# Arylsulfatase A (Arsa), Rattus norvegicus

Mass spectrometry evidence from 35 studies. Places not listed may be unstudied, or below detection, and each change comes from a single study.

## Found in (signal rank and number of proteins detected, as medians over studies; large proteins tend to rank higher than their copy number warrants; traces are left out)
• bone marrow mesenchymal stromal cells [#1100 of 7300 (1 study)]
• intestinal fluid [#310 of 480 (1 study)]
• urine [#780 of 1900 (1 study)]
• trigeminal ganglion [#1300 of 4800 (1 study)]
• R28 cells [#1300 of 4200 (1 study)]
• atrial cardiomyocytes [#1500 of 4400 (1 study)]
• brain [#2200 of 6100 (2 studies, 2000 to 2500)]
• PC12 cells [#1900 of 3900 (1 study)]
• cardiomyocyte-neuron co-culture [#1500 of 2500 (1 study)]
• frontal cortex [#2400 of 5800 (2 studies, 350 to 4500)]
• Sertoli cells [#2200 of 4400 (1 study)]
• spermatocytes [#2200 of 4300 (1 study)]
• astrocytes [#2200 of 3700 (1 study)]
• spermatids [#2400 of 4200 (1 study)]
• cultured neuronal cells [#2900 of 6300 (1 study)]
• hippocampus [#2800 of 5600 (5 studies, 2200 to 3800)]
• nucleus accumbens [#2900 of 5900 (2 studies, 1900 to 3900)]
• medial prefrontal cortex [#2600 of 4500 (1 study)]
• spinal cord [#3200 of 6700 (2 studies, 1600 to 4800)]
• kidney [#3500 of 7300 (3 studies, 3200 to 3800)]
• liver [#3100 of 5600 (2 studies, 2700 to 3400)]
• cardiomyocytes [#2800 of 4800 (2 studies)]
• INS-1 cells [#2800 of 4600 (1 study)]
• heart [#3800 of 6500 (2 studies, 2900 to 4600)]
• neurointermediate lobe of pituitary [#4300 of 7400 (2 studies, 3600 to 5000)]
• NR8383 cells [#4100 of 6000 (1 study)]
• lung [#4700 of 7600 (2 studies, 3200 to 6100)]

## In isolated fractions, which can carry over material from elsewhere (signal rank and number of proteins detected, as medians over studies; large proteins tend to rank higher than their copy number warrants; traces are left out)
• cultured neuronal cells, culture medium [#820 of 2900 (1 study)]

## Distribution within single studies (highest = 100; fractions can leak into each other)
• testis 100, kidney 28, lung 27

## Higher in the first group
• 3 days of differentiation vs undifferentiated myoblasts, in membrane-enriched fraction of rat L6 myoblast cell line differentiated into myotubes: 2.2× (n=3)
• 7-day myotubes vs undifferentiated myoblasts, in membrane-enriched fraction of rat L6 myoblast cell line differentiated into myotubes: 2.5× (n=3)

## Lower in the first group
• NHE6 knockout vs wild type, in hippocampus of young (1.5-month-old) male rats: 1.4× (n=7)
• NHE6 knockout vs wild type, in hippocampus of 8.5-month-old male rats: 1.8× (n=7)

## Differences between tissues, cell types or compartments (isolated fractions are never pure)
• testis vs kidney, in Rattus norvegicus: 3.7× higher (n=4)